== ATP-dependent DNA/RNA helicase DHX36 (Dhx36), Rattus norvegicus ==

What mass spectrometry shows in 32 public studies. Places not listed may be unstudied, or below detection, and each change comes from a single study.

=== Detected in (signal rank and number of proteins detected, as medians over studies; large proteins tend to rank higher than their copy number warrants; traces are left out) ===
brain | no. 1600 of 5700 (2 studies, 1200 to 2000)
heart primordium | no. 1900 of 7200 (1 study)
R28 cells | no. 1500 of 4200 (1 study)
neurointermediate lobe of pituitary | no. 2100 of 7400 (2 studies)
primitive heart tube | no. 2100 of 7100 (1 study)
PC12 cells | no. 1200 of 1900 (1 study)
INS-1 cells | no. 2000 of 5000 (1 study)
cultured neuronal cells | no. 2300 of 6300 (1 study)
lateral septum | no. 1800 of 3800 (1 study)
INS-1 832/13 cells | no. 1800 of 3200 (1 study)
thymus | no. 2000 of 3800 (1 study)
INS-1E cells | no. 3300 of 10000 (1 study)
RCS cells | no. 2100 of 3400 (1 study)
spinal cord | no. 2900 of 6200 (3 studies, 820 to 4900)
oligodendrocyte precursor cells | no. 2200 of 3400 (1 study)
frontal cortex | no. 3100 of 6700 (1 study)
testis | no. 2900 of 5600 (1 study)
astrocytes | no. 2400 of 3700 (1 study)
cortical neurons | no. 2800 of 4700 (1 study)
hippocampus | no. 3800 of 8500 (2 studies, 3000 to 4600)
trigeminal ganglion | no. 3000 of 4800 (1 study)
spermatids | no. 3000 of 4200 (1 study)
liver | no. 4000 of 5900 (2 studies, 3100 to 4800)
NR8383 cells | no. 4100 of 6000 (1 study)
heart | no. 4600 of 6700 (1 study)
bone marrow mesenchymal stromal cells | no. 5000 of 7300 (1 study)

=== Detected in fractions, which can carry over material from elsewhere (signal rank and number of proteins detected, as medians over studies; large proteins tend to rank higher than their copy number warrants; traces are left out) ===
INS-1E cells, nucleus | no. 1700 of 9300 (1 study)
liver, microsomes | no. 1500 of 5400 (1 study)

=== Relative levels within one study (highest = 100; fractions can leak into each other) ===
fractions of INS-1E cells: nucleus 100, whole 32, membranes 26, cytoplasm 15

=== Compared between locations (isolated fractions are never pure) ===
cytoplasm vs total lysate — Rattus norvegicus INS-1E cells — 2.7-fold lower (n=3)
membrane fraction vs total lysate — Rattus norvegicus INS-1E cells — 1.5-fold lower (n=3)
nucleus vs total lysate — Rattus norvegicus INS-1E cells — 3-fold higher (n=3)